## Mus musculus Alg2 Alpha-1,3/1,6-mannosyltransferase ALG2 (entries 1 to 157 of 314)

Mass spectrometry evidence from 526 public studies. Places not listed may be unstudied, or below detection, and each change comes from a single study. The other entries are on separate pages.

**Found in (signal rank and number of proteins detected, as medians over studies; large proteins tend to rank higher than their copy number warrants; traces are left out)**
• spinal cord stem cell cultures; no. 390 of 4900 (1 study)
• mixed forebrain culture; no. 430 of 3300 (1 study)
• primary neurons; no. 750 of 9200 (1 study)
• cortical neurons (Mus musculus with West Nile virus); no. 610 of 4800 (1 study)
• NSC-34 cells; no. 720 of 6300 (1 study)
• MIN6 cells; no. 700 of 5600 (2 studies, 500 to 910)
• cortical neurons; no. 680 of 4900 (9 studies, middle half 580 to 1100)
• nucleus pulposus; no. 630 of 4300 (1 study)
• neural retina; no. 860 of 6200 (2 studies, 710 to 1000)
• pancreas; no. 940 of 7000 (3 studies, 710 to 1400)
• hippocampal neurons; no. 970 of 7300 (2 studies, 970 to 980)
• dorsal root ganglion; no. 1000 of 7900 (3 studies, 790 to 1000)
• embryonic cerebral cortex; no. 930 of 6200 (2 studies, 790 to 1100)
• forebrain excitatory neurons; no. 820 of 4700 (1 study)
• cultured hippocampal neurons; no. 810 of 4400 (1 study)
• Hoxb8 progenitor cells; no. 850 of 4800 (1 study)
• dentate gyrus; no. 870 of 4700 (1 study)
• naive CD4+ T cells; no. 900 of 4500 (1 study)
• thalamus; no. 1000 of 5200 (2 studies, 960 to 1100)
• Hoxb8-derived neutrophils; no. 880 of 3900 (1 study)
• pancreatic islets; no. 1100 of 5700 (6 studies, 650 to 1200)
• brainstem; no. 820 of 3300 (1 study)
• granulosa cells; no. 820 of 3200 (1 study)
• retina; no. 990 of 4400 (13 studies, middle half 700 to 1400)
• hippocampal CA pyramidal cell layer; no. 930 of 3800 (1 study)
• suprachiasmatic nucleus; no. 590 of 1500 (1 study)
• prefrontal cortex; no. 1200 of 5600 (4 studies, 720 to 1900)
• embryo head; no. 1300 of 7400 (1 study)
• cortico-hippocampal neurons; no. 980 of 3800 (1 study)
• somites; no. 1400 of 7500 (1 study)
• brain; no. 1100 of 5000 (41 studies, middle half 1000 to 1600)
• calvarial osteoblasts; no. 1100 of 4800 (1 study)
• B16 cells; no. 1200 of 5600 (1 study)
• cerebral cortex; no. 1100 of 4500 (15 studies, middle half 1000 to 1600)
• mini-oocytes; no. 1300 of 6000 (1 study)
• neocortex; no. 1200 of 5100 (1 study)
• midbrain; no. 1200 of 5100 (1 study)
• hippocampus; no. 1100 of 4200 (43 studies, middle half 920 to 1500)
• cortical astrocytes; no. 1400 of 6500 (1 study)
• neural stem cells; no. 1500 of 6500 (2 studies, 890 to 2000)
• spinal cord; no. 1000 of 3300 (5 studies, 870 to 1700)
• circle of Willis; no. 1200 of 4000 (1 study)
• gonadal white adipocytes; no. 1600 of 7600 (1 study)
• ventral tegmental area; no. 1100 of 3200 (1 study)
• hypothalamus; no. 1300 of 5000 (8 studies, middle half 1000 to 1500)
• forebrain; no. 1700 of 7600 (1 study)
• corpus callosum; no. 1400 of 5100 (2 studies, 1300 to 1400)
• lacrimal gland; no. 740 of 1500 (1 study)
• lens; no. 1100 of 3100 (2 studies)
• subcutaneous adipose tissue; no. 1600 of 6200 (2 studies, 1500 to 1700)
• NCU10K cells; no. 1200 of 3600 (1 study)
• reprogrammed hepatocytes; no. 1300 of 3800 (1 study)
• lung fibroblasts; no. 1700 of 7100 (1 study)
• dentate gyrus granule cell layer; no. 1300 of 3700 (1 study)
• hippocampal slice culture; no. 870 of 1800 (1 study)
• hepatocytes; no. 1700 of 6600 (3 studies, 1300 to 3400)
• anterior presomitic mesoderm; no. 1800 of 7500 (1 study)
• nucleus accumbens; no. 1600 of 5400 (1 study)
• muscle; no. 1300 of 3500 (1 study)
• hematopoietic progenitor cells; no. 1700 of 6600 (1 study)
• Hepa 1-6 cells; no. 1700 of 6100 (2 studies, 1300 to 2100)
• Y1 cells; no. 1300 of 3400 (1 study)
• lens fiber cells; no. 1000 of 2300 (1 study)
• hepatoma cells; no. 2000 of 8600 (1 study)
• brain endothelial cells; no. 1500 of 4900 (4 studies, 1400 to 1600)
• cortex; no. 1400 of 4200 (3 studies, 1000 to 1600)
• inhibitory forebrain neurons; no. 1300 of 3800 (1 study)
• medial forebrain bundle; no. 840 of 1500 (1 study)
• fibroblasts; no. 1800 of 6400 (2 studies, 1700 to 1800)
• striatum; no. 1600 of 5100 (7 studies, 1300 to 2100)
• LLC cells; no. 1600 of 5500 (1 study)
• sperm; no. 1500 of 4600 (2 studies, 850 to 2100)
• Paneth cells (Mus musculus with Salmonella enterica); no. 1500 of 4600 (1 study)
• cerebellum; no. 1400 of 3600 (9 studies, middle half 1200 to 2100)
• prostate; no. 1300 of 3100 (2 studies, 1200 to 1300)
• olfactory bulb; no. 1300 of 3200 (2 studies, 1100 to 1500)
• visceral adipose tissue; no. 1900 of 6300 (2 studies, 1700 to 2100)
• frontal cortex; no. 1600 of 4200 (1 study)
• pericytes; no. 1700 of 5000 (1 study)
• Purkinje cells; no. 1200 of 2600 (1 study)
• Paneth cells; no. 1600 of 4600 (1 study)
• ventral mesencephalon; no. 930 of 1500 (1 study)
• cancer-associated fibroblasts; no. 1800 of 5500 (1 study)
• KP-1 cells; no. 1500 of 3600 (1 study)
• astrocytes; no. 2200 of 6800 (2 studies, 1900 to 2400)
• ovary; no. 2200 of 6900 (2 studies, 1700 to 2700)
• N9 microglia; no. 2100 of 6300 (1 study)
• B16-F10 cells; no. 2300 of 7400 (1 study)
• cultured microglia; no. 2300 of 7000 (1 study)
• podocytes; no. 2000 of 5500 (2 studies, 1900 to 2100)
• lymph node fibroblastic reticular cells; no. 1400 of 2800 (1 study)
• medial prefrontal cortex; no. 1400 of 2400 (1 study)
• submandibular gland; no. 1700 of 3900 (1 study)
• glomeruli; no. 2800 of 9700 (1 study)
• small intestine epithelium; no. 1900 of 4900 (1 study)
• liver-recruited macrophages; no. 1900 of 4600 (1 study)
• colon epithelium (Mus musculus with Citrobacter rodentium); no. 2200 of 6300 (1 study)
• spermatogonia; no. 2400 of 7300 (1 study)
• posterior presomitic mesoderm; no. 2400 of 7400 (1 study)
• LM3 cells; no. 2200 of 5800 (1 study)
• cerebral microvessels; no. 1400 of 2300 (1 study)
• pulmonary artery smooth muscle cells; no. 1400 of 2200 (1 study)
• BV-2 cells; no. 2600 of 8100 (1 study)
• lung tumor; no. 2100 of 5000 (2 studies, 1900 to 2300)
• IMG microglial cells; no. 2600 of 7700 (2 studies, 2100 to 3200)
• spinal cord neural stem cells; no. 2200 of 5400 (1 study)
• motor cortex; no. 1400 of 2100 (1 study)
• head; no. 2300 of 5800 (1 study)
• Neuro-2a cells; no. 2200 of 5200 (4 studies, 1300 to 2800)
• skin fibroblasts; no. 2200 of 5400 (1 study)
• kidney tubules; no. 2300 of 6100 (2 studies, 2100 to 2600)
• MH22a cells; no. 2400 of 6300 (1 study)
• embryonic fibroblasts; no. 2500 of 6500 (18 studies, middle half 1800 to 2700)
• Th2 cells; no. 2600 of 7200 (2 studies)
• primary myoblasts; no. 2200 of 5000 (2 studies, 1600 to 2800)
• gonadal adipose tissue; no. 2500 of 6400 (1 study)
• cortical cultures; no. 2000 of 4200 (1 study)
• testis; no. 2300 of 5500 (8 studies, middle half 1600 to 2800)
• retinal progenitor cells; no. 2100 of 4700 (1 study)
• kidney; no. 2400 of 5700 (19 studies, middle half 2100 to 3200)
• cardiac outflow tract; no. 2500 of 6200 (1 study)
• pancreatic cancer cells; no. 2600 of 7100 (1 study)
• ML-1 cells; no. 2600 of 7000 (1 study)
• spleen B cells; no. 2400 of 5900 (2 studies, 2200 to 2700)
• thymus; no. 2800 of 7800 (3 studies, 2000 to 3000)
• tail tendon; no. 1500 of 2300 (1 study)
• ileum; no. 2000 of 3800 (2 studies, 1000 to 2900)
• colon; no. 2900 of 8200 (4 studies, 2200 to 6000)
• gastric epithelial cells; no. 2100 of 4400 (1 study)
• KPK cells; no. 1900 of 3700 (1 study)
• sciatic nerve; no. 2600 of 6700 (4 studies, 1100 to 3100)
• pancreatic epithelial cells; no. 2400 of 5400 (1 study)
• spleen; no. 2700 of 7000 (10 studies, middle half 2200 to 3400)
• C2C12 cells; no. 2500 of 6100 (2 studies, 1700 to 3400)
• thoracic aorta; no. 2900 of 7900 (1 study)
• activated B cells; no. 2900 of 7800 (2 studies, 2400 to 3400)
• sublingual gland; no. 2000 of 3900 (1 study)
• colon (Mus musculus with Citrobacter rodentium); no. 2300 of 4700 (1 study)
• microglia; no. 2600 of 6100 (8 studies, middle half 2300 to 2900)
• epididymal white adipose tissue; no. 2400 of 5500 (4 studies, 1800 to 2800)
• small intestine; no. 2800 of 6900 (1 study)
• alveolar type 2 cells; no. 2000 of 3700 (1 study)
• neural progenitor cells; no. 2300 of 4600 (2 studies, 1300 to 3300)
• Hoxb8-derived macrophages; no. 2400 of 5100 (2 studies, 2300 to 2500)
• bone marrow-derived dendritic cells; no. 1900 of 3200 (1 study)
• spermatocytes; no. 2800 of 7000 (1 study)
• intestinal epithelial cells; no. 3000 of 7300 (1 study)
• cortical cultures (Mus musculus with Human alphaherpesvirus 1); no. 2200 of 4100 (1 study)
• liver; no. 2600 of 5600 (54 studies, middle half 2100 to 3000)
• lung neutrophils; no. 2200 of 4000 (2 studies, 2200 to 2300)
• forepaw; no. 2100 of 3500 (1 study)
• embryonic stem cells; no. 2600 of 5300 (15 studies, middle half 2300 to 3300)
• intestinal organoids; no. 2600 of 5300 (2 studies, 2500 to 2700)
• tendon; no. 2100 of 3600 (1 study)
• preosteoclasts; no. 2700 of 5600 (1 study)
• neuroblastoma tumor; no. 3300 of 8200 (2 studies, 2600 to 4000)
• osteoclasts; no. 2100 of 3400 (1 study)